**Danio rerio chadlb Chondroadherin-like b**

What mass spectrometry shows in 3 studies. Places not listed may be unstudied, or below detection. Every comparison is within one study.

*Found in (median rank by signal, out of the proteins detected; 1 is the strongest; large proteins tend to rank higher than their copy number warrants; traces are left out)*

larva; #3700 of 6000 (1 study)
larval trunk; #4300 of 6800 (1 study)
embryo; #4800 of 7700 (1 study)